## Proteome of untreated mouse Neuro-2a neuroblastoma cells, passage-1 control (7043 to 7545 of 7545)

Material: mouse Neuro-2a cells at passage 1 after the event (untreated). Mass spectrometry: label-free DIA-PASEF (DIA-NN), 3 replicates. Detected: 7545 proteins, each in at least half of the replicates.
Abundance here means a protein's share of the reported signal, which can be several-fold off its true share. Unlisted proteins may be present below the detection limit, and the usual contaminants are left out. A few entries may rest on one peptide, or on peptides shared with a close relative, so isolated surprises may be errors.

| rank | gene | accession | abundance (ppm) |
| --- | --- | --- | --- |
| 7043 | Mxi1 | P50540 | 6.5 |
| 7044 | Cd226 | Q8K4F0 | 6.4 |
| 7045 | Shq1 | Q7TMX5 | 6.4 |
| 7046 | Obsl1 | F7AGE9 | 6.4 |
| 7047 | Foxj2 | Q9ES18 | 6.4 |
| 7048 | Pltp | P55065 | 6.4 |
| 7049 | Rrad | O88667 | 6.4 |
| 7050 | Arhgap19 | Q8BRH3 | 6.4 |
| 7051 | Cenpi | Q8K1K4 | 6.4 |
| 7052 | Trit1 | Q80UN9 | 6.4 |
| 7053 | Slc26a6 | Q8CIW6 | 6.4 |
| 7054 | Eif1a | Q60872 | 6.4 |
| 7055 | Dedd | Q9Z1L3 | 6.3 |
| 7056 | Simc1 | E9Q6E9 | 6.3 |
| 7057 | Znf710 | Q3U288 | 6.3 |
| 7058 | Kmt5b | Q3U8K7 | 6.3 |
| 7059 | Znf672 | Q99LH4 | 6.3 |
| 7060 | Rapgef6 | B2RUJ6 | 6.3 |
| 7061 | Bud23 | Q9CY21 | 6.3 |
| 7062 | Ccdc112 | A0AUP1 | 6.3 |
| 7063 | Faim | Q9WUD8 | 6.3 |
| 7064 | Rnf31 | Q924T7 | 6.3 |
| 7065 | Fbxo10 | Q7TQF2 | 6.3 |
| 7066 | Topors | Q80Z37 | 6.3 |
| 7067 | Alkbh2 | Q6P6J4 | 6.3 |
| 7068 | Ogfod1 | Q3U0K8 | 6.3 |
| 7069 | Vamp5 | Q9Z2P8 | 6.2 |
| 7070 | Arhgef37 | A1IGU4 | 6.2 |
| 7071 | Helq | Q2VPA6 | 6.2 |
| 7072 | Rab28 | Q99KL7 | 6.2 |
| 7073 | Aspm | Q8CJ27 | 6.2 |
| 7074 | Ppp1r16b | Q8VHQ3 | 6.2 |
| 7075 | Inpp4a | Q9EPW0 | 6.2 |
| 7076 | Nme3 | Q9WV85 | 6.2 |
| 7077 | Lysmd3 | Q99LE3 | 6.2 |
| 7078 | Vps37c | Q8R105 | 6.1 |
| 7079 | Zc3hav1l | Q8BFR1 | 6.1 |
| 7080 | Slc18b1 | D3Z5L6 | 6.1 |
| 7081 | Znf574 | Q8BY46 | 6.1 |
| 7082 | Tp53rkb | Q99PW4 | 6.1 |
| 7083 | Usp37 | Q8C0R0 | 6.1 |
| 7084 | Ubxn8 | Q9QZ49 | 6.1 |
| 7085 | Kctd2 | Q8CEZ0 | 6.1 |
| 7086 | Sema4a | Q62178 | 6.1 |
| 7087 | Crcp | O35427 | 6.1 |
| 7088 | Begain | Q68EF6 | 6.1 |
| 7089 | Evi5l | H3BJ67 | 6.1 |
| 7090 | Foxn2 | E9Q7L6 | 6 |
| 7091 | Rad51c | Q924H5 | 6 |
| 7092 | Ash1l | Q99MY8 | 6 |
| 7093 | Fadd | Q61160 | 6 |
| 7094 | Pafah2 | Q8VDG7 | 6 |
| 7095 | 2410004B18Rik | Q9CWU4 | 6 |
| 7096 | Aebp2 | Q9Z248 | 6 |
| 7097 | Gpsm2 | Q8VDU0 | 6 |
| 7098 | Oip5 | A2AQ14 | 6 |
| 7099 | Hyi | Q8R1F5 | 6 |
| 7100 | Apbb1 | Q9QXJ1 | 6 |
| 7101 | Nfatc2ip | O09130 | 6 |
| 7102 | Vcan | Q62059 | 6 |
| 7103 | Lztfl1 | Q9JHQ5 | 6 |
| 7104 | Lrrc8d | Q8BGR2 | 6 |
| 7105 | Vps13d | B1ART1 | 5.9 |
| 7106 | Pcmtd1 | P59913 | 5.9 |
| 7107 | Tspan15 | F7BWT7 | 5.9 |
| 7108 | Usp1 | Q8BJQ2 | 5.9 |
| 7109 | Ctla2b | P12400 | 5.9 |
| 7110 | Ccny | Q8BGU5 | 5.9 |
| 7111 | Mpp7 | Q8BVD5 | 5.9 |
| 7112 | Agl | F8VPN4 | 5.9 |
| 7113 | Pcdh15 | Q99PJ1 | 5.9 |
| 7114 | Ctnnb1 | Q02248 | 5.9 |
| 7115 | Lix1l | Q8BQ89 | 5.9 |
| 7116 | Lysmd1 | Q9D0E3 | 5.9 |
| 7117 | Pradc1 | Q9D9N8 | 5.9 |
| 7118 | Galnt11 | Q921L8 | 5.9 |
| 7119 | Rap1gap2 | Q5SVL6 | 5.9 |
| 7120 | Aamdc | Q8R0P4 | 5.9 |
| 7121 | Selenoi | Q80TA1 | 5.9 |
| 7122 | Secisbp2l | Q6A098 | 5.8 |
| 7123 | Cfap97 | Q6ZPR1 | 5.8 |
| 7124 | Mtfmt | Q9D799 | 5.8 |
| 7125 | Trim68 | Q8K243 | 5.8 |
| 7126 | Pde4d | Q01063 | 5.8 |
| 7127 | Upp1 | P52624 | 5.8 |
| 7128 | Zkscan8 | Q8BSL0 | 5.8 |
| 7129 | Ift74 | Q8BKE9 | 5.7 |
| 7130 | Asf1b | Q9DAP7 | 5.7 |
| 7131 | Vwa1 | Q8R2Z5 | 5.7 |
| 7132 | Tgif2/Tgif1 | Q8C0Y1 | 5.7 |
| 7133 | Smad9 | Q9JIW5 | 5.7 |
| 7134 | Scarf2 | P59222 | 5.7 |
| 7135 | Acap3 | Q6NXL5 | 5.7 |
| 7136 | Cox8a | Q64445 | 5.7 |
| 7137 | Casp6 | O08738 | 5.7 |
| 7138 | Pacsin3 | Q99JB8 | 5.7 |
| 7139 | Usp48 | A2ALR9 | 5.7 |
| 7140 | Birc2 | Q62210 | 5.7 |
| 7141 | Nhsl1 | Q8CAF4 | 5.7 |
| 7142 | Tmem87b | Q8BKU8 | 5.7 |
| 7143 | C3 | P01027 | 5.7 |
| 7144 | Ap5m1 | Q8BJ63 | 5.7 |
| 7145 | Gtf3c6 | Q9D8P7 | 5.7 |
| 7146 | Tmem248 | Q3TBN1 | 5.7 |
| 7147 | Hivep2 | Q3UHF7 | 5.6 |
| 7148 | Tubgcp6 | G5E8P0 | 5.6 |
| 7149 | Ndrg2 | Q9QYG0 | 5.6 |
| 7150 | Lrrc8b | Q5DU41 | 5.6 |
| 7151 | Ppm1e | Q80TL0 | 5.6 |
| 7152 | Nfyb | P63139 | 5.6 |
| 7153 | Mogat1 | Q91ZV4 | 5.6 |
| 7154 | Slain1 | Q68FF7 | 5.6 |
| 7155 | Tti1 | Q91V83 | 5.6 |
| 7156 | Lrrc1 | Q80VQ1 | 5.6 |
| 7157 | Mtmr14 | Q8VEL2 | 5.6 |
| 7158 | Klhl20 | Q8VCK5 | 5.6 |
| 7159 | Dtx2 | Q8R3P2 | 5.6 |
| 7160 | Mageh1 | Q9NWG9 | 5.6 |
| 7161 | Secisbp2 | Q3U1C4 | 5.5 |
| 7162 | Tatdn3 | Q3U1C6 | 5.5 |
| 7163 | Bcas3 | Q8CCN5 | 5.5 |
| 7164 | Megf8 | P60882 | 5.5 |
| 7165 | Rabepk | Q8VCH5 | 5.5 |
| 7166 | Insig2 | Q91WG1 | 5.5 |
| 7167 | Casp2 | P29594 | 5.5 |
| 7168 | Gsdmd | Q9D8T2 | 5.5 |
| 7169 | Mtnd4 | P03911 | 5.5 |
| 7170 | Col6a1 | Q04857 | 5.5 |
| 7171 | Dtx3l | Q3UIR3 | 5.5 |
| 7172 | Iffo1 | Q8BXL9 | 5.5 |
| 7173 | Ebag9 | Q9D0V7 | 5.5 |
| 7174 | Fbrs | Q8R089 | 5.5 |
| 7175 | Bhlhe40 | O35185 | 5.4 |
| 7176 | Ppp2r2b | Q6ZWR4 | 5.4 |
| 7177 | Il17rd | Q8JZL1 | 5.4 |
| 7178 | Sclt1 | G5E861 | 5.4 |
| 7179 | Kat2b | Q9JHD1 | 5.4 |
| 7180 | Endod1 | Q8C522 | 5.4 |
| 7181 | Midn | Q3TPJ7 | 5.4 |
| 7182 | Tpd52l2 | V9GWU5 | 5.4 |
| 7183 | Kif13a | Q9EQW7 | 5.4 |
| 7184 | Btbd10 | E9Q6L8 | 5.4 |
| 7185 | Rab34 | A0A140LIX7 | 5.4 |
| 7186 | Mcee | Q9D1I5 | 5.4 |
| 7187 | Ift25 | Q9D6H2 | 5.3 |
| 7188 | Igtp | Q9DCE9 | 5.3 |
| 7189 | Zfp189 | Q8BKP2 | 5.3 |
| 7190 | Rbm41 | Q8JZV4 | 5.3 |
| 7191 | Zfp777 | B9EKF4 | 5.3 |
| 7192 | Zfp936 | Q3ULA8 | 5.3 |
| 7193 | Rbl1 | Q64701 | 5.3 |
| 7194 | Fam83d | Q9D7I8 | 5.3 |
| 7195 | Zxdc/Zxdb | Q8C8V1 | 5.3 |
| 7196 | Gba2 | Q69ZF3 | 5.3 |
| 7197 | Cyb5r2 | Q3KNK3 | 5.3 |
| 7198 | Stk17b | Q8BG48 | 5.3 |
| 7199 | Kcnab2 | P62482 | 5.3 |
| 7200 | Cep95 | Q8BVV7 | 5.3 |
| 7201 | Irak1bp1 | Q9ESJ7 | 5.3 |
| 7202 | Serpini1 | O35684 | 5.2 |
| 7203 | Psmb9 | P28076 | 5.2 |
| 7204 | Bend4 | P86174 | 5.2 |
| 7205 | Zfp64 | Q99KE8 | 5.2 |
| 7206 | Slc25a29 | Q8BL03 | 5.2 |
| 7207 | Rap2c | Q8BU31 | 5.2 |
| 7208 | Trim44 | Q9QXA7 | 5.2 |
| 7209 | Cep72 | Q9D3R3 | 5.2 |
| 7210 | Pik3cb | Q8BTI9 | 5.2 |
| 7211 | Eeig2 | Q8BQS4 | 5.2 |
| 7212 | Rnf168 | Q80XJ2 | 5.2 |
| 7213 | Map3k11 | Q80XI6 | 5.1 |
| 7214 | Fibp | Q9JI19 | 5.1 |
| 7215 | Radil | Q69Z89 | 5.1 |
| 7216 | Ints7 | A0A0R4J0E4 | 5.1 |
| 7217 | Psen2 | Q61144 | 5.1 |
| 7218 | Prr3 | Q811B5 | 5.1 |
| 7219 | Rel | P15307 | 5.1 |
| 7220 | Amn1 | B8JKV0 | 5.1 |
| 7221 | Pcgf2 | P23798 | 5.1 |
| 7222 | Tbc1d25 | A1A5B6 | 5.1 |
| 7223 | Efemp2 | Q9WVJ9 | 5.1 |
| 7224 | Cdan1 | Q8CC12 | 5.1 |
| 7225 | Hrob | Q32P12 | 5.1 |
| 7226 | Arl5a/Arl5c/Arl5b | Q80ZU0 | 5.1 |
| 7227 | Irs1 | P35569 | 5.1 |
| 7228 | Lrba | Q9ESE1 | 5.1 |
| 7229 | Clec18a | Q7TSQ1 | 5.1 |
| 7230 | Hacl1 | Q9QXE0 | 5.1 |
| 7231 | Nphp4 | P59240 | 5.1 |
| 7232 | Rfk | Q8CFV9 | 5 |
| 7233 | Ube2fb/Ube2f | Q3UWQ3 | 5 |
| 7234 | Ccdc15 | Q8C9M2 | 5 |
| 7235 | Mettl2 | Q8BMK1 | 5 |
| 7236 | Gpr89 | Q8BS95 | 5 |
| 7237 | Ogdh | Q60597 | 5 |
| 7238 | Cby1 | Q9D1C2 | 5 |
| 7239 | Rev1 | Q920Q2 | 5 |
| 7240 | Rab39a | Q8BHD0 | 5 |
| 7241 | Myo6 | E9Q175 | 5 |
| 7242 | Apex2 | Q68G58 | 5 |
| 7243 | Sesn2 | P58043 | 5 |
| 7244 | Txnip | Q8BG60 | 5 |
| 7245 | Nanos1 | Q80WY3 | 5 |
| 7246 | Helz2 | E9QAM5 | 4.9 |
| 7247 | Eno4 | Q8C042 | 4.9 |
| 7248 | Mid2 | Q9QUS6 | 4.9 |
| 7249 | Sh2b3 | O09039 | 4.9 |
| 7250 | Ppp2r5b | Q6PD28 | 4.9 |
| 7251 | Mybl1/Myb | P51960 | 4.9 |
| 7252 | Dync2li1 | Q8K0T2 | 4.9 |
| 7253 | Mlx | O08609 | 4.9 |
| 7254 | Slc25a16 | Q8C0K5 | 4.9 |
| 7255 | Extl3 | Q9WVL6 | 4.9 |
| 7256 | Foxm1 | O08696 | 4.9 |
| 7257 | Tbc1d31 | F6T4B0 | 4.8 |
| 7258 | Zbtb48 | Q1H9T6 | 4.8 |
| 7259 | Il11ra2/Il11ra1 | P70225 | 4.8 |
| 7260 | Dhx32 | Q8BZS9 | 4.8 |
| 7261 | Fmnl1 | Q9JL26 | 4.8 |
| 7262 | Psrc1 | Q9D0P7 | 4.8 |
| 7263 | Kdm7a | Q3UWM4 | 4.8 |
| 7264 | Rsrp1 | Q3UC65 | 4.8 |
| 7265 | Mterf1a/Mterf1b | Q8CHZ9 | 4.8 |
| 7266 | Dipk1a | Q9D6I7 | 4.8 |
| 7267 | Hycc1 | Q6P9N1 | 4.7 |
| 7268 | Togaram1 | Q6A070 | 4.7 |
| 7269 | Scrn3 | Q3TMH2 | 4.7 |
| 7270 | Arhgef10 | Q8C033 | 4.7 |
| 7271 | Hmgn1 | P18608 | 4.7 |
| 7272 | Atpaf2 | Q91YY4 | 4.7 |
| 7273 | Dlg3 | P70175 | 4.7 |
| 7274 | Ubap1 | Q8BH48 | 4.7 |
| 7275 | Borcs7 | Q9CRC6 | 4.7 |
| 7276 | Rapgef1 | Q3UHC1 | 4.7 |
| 7277 | Atg14 | Q8CDJ3 | 4.7 |
| 7278 | Dipk1b | Q99ML4 | 4.7 |
| 7279 | Rtel1 | Q0VGM9 | 4.7 |
| 7280 | Fer1l4 | A3KGK3 | 4.7 |
| 7281 | Wtap | E0CYH0 | 4.7 |
| 7282 | Chst12 | Q99LL3 | 4.7 |
| 7283 | Mb21d2 | D3Z742 | 4.7 |
| 7284 | Sirt4 | Q8R216 | 4.6 |
| 7285 | Mbtd1 | Q6P5G3 | 4.6 |
| 7286 | Nrxn1/Nrxn2 | Q9CS84 | 4.6 |
| 7287 | Hdac4 | Q6NZM9 | 4.6 |
| 7288 | Smpd1 | Q04519 | 4.6 |
| 7289 | Jup | Q02257 | 4.6 |
| 7290 | Large1 | Q9Z1M7 | 4.6 |
| 7291 | E4f1 | Q8CCE9 | 4.6 |
| 7292 | Alkbh8 | Q80Y20 | 4.6 |
| 7293 | Dmrta2 | A2A9A2 | 4.5 |
| 7294 | Hlx | Q61670 | 4.5 |
| 7295 | Usp25 | P57080 | 4.5 |
| 7296 | Mtss1 | Q8R1S4 | 4.5 |
| 7297 | Cd82 | P40237 | 4.5 |
| 7298 | Pik3r2 | O08908 | 4.5 |
| 7299 | Hectd2 | Q8CDU6 | 4.5 |
| 7300 | Pigq | Q9QYT7 | 4.5 |
| 7301 | Uvssa | Q9D479 | 4.5 |
| 7302 | Mast2 | Q60592 | 4.5 |
| 7303 | Cdk10 | Q3UMM4 | 4.5 |
| 7304 | Pprc1 | Q6NZN1 | 4.5 |
| 7305 | Scai | B0R0E3 | 4.4 |
| 7306 | Clk2 | O35491 | 4.4 |
| 7307 | Btbd9 | Q8C726 | 4.4 |
| 7308 | Ankrd39 | Q9D2X0 | 4.4 |
| 7309 | Rbm12b1 | Q80YR9 | 4.4 |
| 7310 | Bltp3b | A2RSJ4 | 4.4 |
| 7311 | Acta2/Actc1/Actg2 | P62737 | 4.4 |
| 7312 | Top1mt | Q8R4U6 | 4.4 |
| 7313 | Rnaseh2b | Q80ZV0 | 4.4 |
| 7314 | Snx13 | Q6PHS6 | 4.4 |
| 7315 | Ncoa1 | P70365 | 4.4 |
| 7316 | Atxn7l3 | A2AWT3 | 4.4 |
| 7317 | Tspan2 | Q922J6 | 4.4 |
| 7318 | Wwox | Q91WL8 | 4.4 |
| 7319 | Map3k15/Map3k5 | A2AQW0 | 4.3 |
| 7320 | Abl1 | P00520 | 4.3 |
| 7321 | Haspin | Q9Z0R0 | 4.3 |
| 7322 | Zfp407 | G3UVV3 | 4.3 |
| 7323 | Klrg2 | Q3UM83 | 4.3 |
| 7324 | Trpm4 | Q7TN37 | 4.3 |
| 7325 | Odf2l | Q9D478 | 4.3 |
| 7326 | Gfod2 | Q9CYH5 | 4.3 |
| 7327 | Cir1 | Q9DA19 | 4.3 |
| 7328 | Cpap | Q569L8 | 4.2 |
| 7329 | Smyd3 | Q9CWR2 | 4.2 |
| 7330 | Ccdc163 | A2AGD7 | 4.2 |
| 7331 | Kmt5a | Q2YDW7 | 4.2 |
| 7332 | Hoga1 | Q9DCU9 | 4.2 |
| 7333 | Zfp236 | B2RR24 | 4.2 |
| 7334 | Syt17 | Q920M7 | 4.2 |
| 7335 | Gas2l3 | Q3UWW6 | 4.2 |
| 7336 | Tet2 | Q4JK59 | 4.2 |
| 7337 | Pkm | P52480 | 4.2 |
| 7338 | Lztr1 | Q9CQ33 | 4.2 |
| 7339 | Zbed4 | Q80WQ9 | 4.2 |
| 7340 | Xlr3b/Xlr3a/Xlr3c | Q6P205 | 4.2 |
| 7341 | Mogat2 | Q80W94 | 4.2 |
| 7342 | Polh | Q9JJN0 | 4.2 |
| 7343 | Cdc6 | O89033 | 4.2 |
| 7344 | Tigd2 | Q0VBL1 | 4.1 |
| 7345 | Atat1 | Q8K341 | 4.1 |
| 7346 | Copz2 | Q9JHH9 | 4.1 |
| 7347 | Vangl1 | Q80Z96 | 4.1 |
| 7348 | Ostm1 | Q8BGT0 | 4.1 |
| 7349 | Npr3 | P70180 | 4.1 |
| 7350 | Lyrm7 | Q9DA03 | 4.1 |
| 7351 | Tent4a | Q6PB75 | 4 |
| 7352 | Abhd4 | Q8VD66 | 4 |
| 7353 | Esrra | O08580 | 4 |
| 7354 | Sowahc | Q8C0J6 | 4 |
| 7355 | Nfya | P23708 | 4 |
| 7356 | Gnpnat1 | Q9JK38 | 4 |
| 7357 | Prodh | Q9WU79 | 4 |
| 7358 | Rcbtb2 | Q99LJ7 | 3.9 |
| 7359 | Cpt1c | Q8BGD5 | 3.9 |
| 7360 | S100a4 | P07091 | 3.9 |
| 7361 | Prss41 | Q920S2 | 3.9 |
| 7362 | Znf146 | Q8BQN6 | 3.9 |
| 7363 | Msl2 | Q69ZF8 | 3.9 |
| 7364 | Alpl | P09242 | 3.8 |
| 7365 | Cep295 | Q8BQ48 | 3.8 |
| 7366 | Parp9 | Q8CAS9 | 3.8 |
| 7367 | Plekha7 | Q3UIL6 | 3.8 |
| 7368 | Apol9a | Q8VDU3 | 3.8 |
| 7369 | Ift20 | Q61025 | 3.8 |
| 7370 | Ppp6r2 | Q8R3Q2 | 3.8 |
| 7371 | Pxn | Q8VI36 | 3.8 |
| 7372 | Gria2 | P23819 | 3.8 |
| 7373 | Plin4 | O88492 | 3.7 |
| 7374 | Prdm15 | E9Q8T2 | 3.7 |
| 7375 | Arnt | P53762 | 3.7 |
| 7376 | Mageb4 | A2A9R3 | 3.7 |
| 7377 | Pcdhb6/Pcdhb8/Pcdhb18 | Q91XZ4 | 3.7 |
| 7378 | Mpp3 | Q6XE40 | 3.7 |
| 7379 | Tnfsf13b | Q9WU72 | 3.7 |
| 7380 | Itprip | Q3TNL8 | 3.7 |
| 7381 | Hook2 | Q7TMK6 | 3.7 |
| 7382 | Itga8 | A2ARA8 | 3.7 |
| 7383 | Fam117b | Q3U3E2 | 3.7 |
| 7384 | Trim66 | Q924W6 | 3.7 |
| 7385 | Lgals3 | P16110 | 3.7 |
| 7386 | Rigi | Q6Q899 | 3.7 |
| 7387 | Mvk | Q9R008 | 3.6 |
| 7388 | Klf10 | O89091 | 3.6 |
| 7389 | Kalrn | A2CG49 | 3.6 |
| 7390 | Aif1l | Q9EQX4 | 3.5 |
| 7391 | Zc3h14 | Q8BJ05 | 3.5 |
| 7392 | Snx14 | Q8BHY8 | 3.5 |
| 7393 | Trim9 | Q8C7M3 | 3.5 |
| 7394 | Dnmt3b | O88509 | 3.5 |
| 7395 | Zswim1 | Q9CWV7 | 3.5 |
| 7396 | Mknk1 | O08605 | 3.5 |
| 7397 | Trim46 | Q7TNM2 | 3.4 |
| 7398 | Znf18 | Q810A1 | 3.4 |
| 7399 | Larp4 | A0A2R8W6Y5 | 3.4 |
| 7400 | Adgrg1 | Q8K209 | 3.4 |
| 7401 | Timm22 | Q9CQ85 | 3.4 |
| 7402 | Dnajc28 | Q8VCE1 | 3.4 |
| 7403 | Rnaseh2a | Q9CWY8 | 3.4 |
| 7404 | Pcsk6 | E9Q4D0 | 3.4 |
| 7405 | Nsd1 | O88491 | 3.4 |
| 7406 | Pwwp2a | Q69Z61 | 3.4 |
| 7407 | E2f6 | O54917 | 3.4 |
| 7408 | Abhd1 | Q9QZC8 | 3.4 |
| 7409 | Icoslg | Q9JHJ8 | 3.4 |
| 7410 | Bpnt1 | A0A1B0GRV0 | 3.3 |
| 7411 | Fbxo4 | Q8CHQ0 | 3.3 |
| 7412 | Mpp1 | P70290 | 3.3 |
| 7413 | Tent5a | D3Z5S8 | 3.3 |
| 7414 | Gvin1 | Q80SU7 | 3.3 |
| 7415 | Mau2 | Q9D2X5 | 3.3 |
| 7416 | Zcchc18/Zcchc12 | Q8VD24 | 3.3 |
| 7417 | Fez2 | Q6TYB5 | 3.3 |
| 7418 | Senp8 | Q9D2Z4 | 3.3 |
| 7419 | Prtg | Q2EY15 | 3.3 |
| 7420 | Chn1 | Q91V57 | 3.3 |
| 7421 | Bicdl1 | A0JNT9 | 3.3 |
| 7422 | Cabcoco1 | Q8CDT7 | 3.2 |
| 7423 | Depdc7 | Q91WS7 | 3.2 |
| 7424 | Clec16a | Q80U30 | 3.2 |
| 7425 | Samd5 | Q3V1H9 | 3.2 |
| 7426 | Higd1a | Q9JLR9 | 3.2 |
| 7427 | Usp31 | E9Q6Y8 | 3.1 |
| 7428 | Ntng2 | Q8R4F1 | 3.1 |
| 7429 | Doc2a | Q7TNF0 | 3.1 |
| 7430 | Palb2 | Q3U0P1 | 3.1 |
| 7431 | Appl2 | Q8K3G9 | 3.1 |
| 7432 | Hfe | P70387 | 3.1 |
| 7433 | Ldlrap1 | Q8C142 | 3.1 |
| 7434 | Nfat5 | Q80TR0 | 3.1 |
| 7435 | Nhej1 | Q3KNJ2 | 3 |
| 7436 | Cacnb3 | P54285 | 3 |
| 7437 | Card6 | E9PWH2 | 3 |
| 7438 | Gm6871 | L7N248 | 3 |
| 7439 | Arhgap29 | Q8CGF1 | 3 |
| 7440 | Ssbp1 | Q8R2K3 | 2.9 |
| 7441 | Rbm26 | E9PYZ7 | 2.9 |
| 7442 | Fuom | Q8R2K1 | 2.9 |
| 7443 | Frmd4b | Q920B0 | 2.9 |
| 7444 | Dmtf1 | Q8CE22 | 2.9 |
| 7445 | Slc67a1 | Q78KK3 | 2.9 |
| 7446 | Ube2a | Q9Z255 | 2.9 |
| 7447 | Syt7 | Q9R0N7 | 2.9 |
| 7448 | Iah1 | Q9DB29 | 2.8 |
| 7449 | Cenpn | Q9CZW2 | 2.8 |
| 7450 | Tsen15 | Q8R3W5 | 2.8 |
| 7451 | Hbs1l | L7N209 | 2.8 |
| 7452 | Zdhhc3 | Q8R173 | 2.8 |
| 7453 | Fancm | Q8BGE5 | 2.8 |
| 7454 | Mapkap1 | Q8BKH7 | 2.8 |
| 7455 | Rsph1 | Q8VIG3 | 2.8 |
| 7456 | Znf263 | Q8CF60 | 2.7 |
| 7457 | Ntpcr | Q9CQA9 | 2.7 |
| 7458 | Flywch2 | Q9CQE9 | 2.7 |
| 7459 | Arid3b | Q9Z1N7 | 2.7 |
| 7460 | Dscaml1 | Q4VA61 | 2.7 |
| 7461 | Lrrn4 | P59383 | 2.7 |
| 7462 | Senp5 | Q6NXL6 | 2.7 |
| 7463 | Rab11fip5 | A0A0N4SW73 | 2.7 |
| 7464 | Hps5 | P59438 | 2.6 |
| 7465 | Znf76 | Q8BMU0 | 2.6 |
| 7466 | Prkd2 | Q8BZ03 | 2.6 |
| 7467 | Sirt7 | Q8BKJ9 | 2.6 |
| 7468 | Plec | Q9QXS1 | 2.6 |
| 7469 | Atp1b2 | P14231 | 2.6 |
| 7470 | Lsm14a | A2BH69 | 2.6 |
| 7471 | Kyat1 | Q8BTY1 | 2.6 |
| 7472 | Stk11 | Q9WTK7 | 2.6 |
| 7473 | Sgsm1 | Q8BPQ7 | 2.5 |
| 7474 | Tgm2 | P21981 | 2.5 |
| 7475 | Ubxn2b | Q0KL01 | 2.5 |
| 7476 | Tmem219 | Q9D123 | 2.5 |
| 7477 | Nfatc3 | P97305 | 2.5 |
| 7478 | Ppp1r14b | Q62084 | 2.5 |
| 7479 | Nipa1 | Q8BHK1 | 2.5 |
| 7480 | Mapk1ip1l | Q8BH93 | 2.5 |
| 7481 | Fhit | O89106 | 2.5 |
| 7482 | Fam13b | Q8K2H3 | 2.4 |
| 7483 | Brsk1 | Q5RJI5 | 2.4 |
| 7484 | R3hdm1 | Q3URW7 | 2.3 |
| 7485 | Iqsec2 | Q5DU25 | 2.3 |
| 7486 | Zfp81 | B8JJZ7 | 2.3 |
| 7487 | Spire1 | Q52KF3 | 2.3 |
| 7488 | Mta1 | F8WHY8 | 2.3 |
| 7489 | Mapt | A2A5Y6 | 2.2 |
| 7490 | Capn7 | Q9R1S8 | 2.2 |
| 7491 | Kif7 | B7ZNG0 | 2.2 |
| 7492 | Ltbp3 | Q61810 | 2.2 |
| 7493 | Slc4a3 | P16283 | 2.2 |
| 7494 | Chd5 | A2A8L1 | 2.1 |
| 7495 | Cdk19 | Q8BWD8 | 2.1 |
| 7496 | Zfp871 | Q80XN4 | 2.1 |
| 7497 | Dgkh | D3YXJ0 | 2.1 |
| 7498 | Antxr1 | Q9CZ52 | 2.1 |
| 7499 | Sac3d1 | A6H687 | 2.1 |
| 7500 | Slx4 | Q6P1D7 | 2.1 |
| 7501 | Pkia | P63248 | 2 |
| 7502 | Als2 | Q920R0 | 2 |
| 7503 | Optc | Q920A0 | 2 |
| 7504 | Samd11 | Q1RNF8 | 2 |
| 7505 | Trim39 | Q9ESN2 | 2 |
| 7506 | Tuba3a/Tuba1a | P05214 | 2 |
| 7507 | Kyat3 | Q71RI9 | 1.9 |
| 7508 | Tnfaip2 | Q61333 | 1.9 |
| 7509 | Fam98c | D3Z100 | 1.9 |
| 7510 | Espn | Q9ET47 | 1.8 |
| 7511 | Gm45871 | A0A1B0GRI9 | 1.8 |
| 7512 | Map3k10/Map3k9 | Q66L42 | 1.8 |
| 7513 | Rfx7 | F8VPJ6 | 1.8 |
| 7514 | Asic4 | Q7TNS7 | 1.8 |
| 7515 | Cyth2 | P63034 | 1.7 |
| 7516 | Ptprn2 | P80560 | 1.7 |
| 7517 | Stx3 | Q64704 | 1.7 |
| 7518 | Snapc1 | Q8K0S9 | 1.7 |
| 7519 | Pdk1 | Q8BFP9 | 1.7 |
| 7520 | Ndrg1 | Q62433 | 1.7 |
| 7521 | Gchfr | P99025 | 1.7 |
| 7522 | C2cd3 | Q52KB6 | 1.6 |
| 7523 | Tmem268 | Q8R239 | 1.6 |
| 7524 | Ubash3b | Q8BGG7 | 1.6 |
| 7525 | Abhd5 | Q9DBL9 | 1.6 |
| 7526 | Magea5 | O89012 | 1.5 |
| 7527 | Cdc20 | Q9JJ66 | 1.5 |
| 7528 | Fen1 | Q91Z50 | 1.5 |
| 7529 | Kcnq5 | Q9JK45 | 1.4 |
| 7530 | Cela1 | Q91X79 | 1.4 |
| 7531 | Cep15 | Q8BGD0 | 1.3 |
| 7532 | Bhlhe41 | Q99PV5 | 1.3 |
| 7533 | Zgrf1 | Q0VGT4 | 1.3 |
| 7534 | Homez | Q80W88 | 1.3 |
| 7535 | Slco2b1 | Q8BXB6 | 1.3 |
| 7536 | Tcf19 | Q99KJ5 | 1.3 |
| 7537 | Cgn | P59242 | 1.2 |
| 7538 | Usp51 | B1AY15 | 1.1 |
| 7539 | Selenoh | Q3UQA7 | 1.1 |
| 7540 | Nedd4l | Q8CFI0 | 0.9 |
| 7541 | Rabl2 | E9Q9D5 | 0.88 |
| 7542 | Zfp788 | Q8BUQ3 | 0.86 |
| 7543 | Aatk | Q80YE4 | 0.85 |
| 7544 | Mid1 | O70583 | 0.84 |
| 7545 | Capn3 | Q64691 | 0.53 |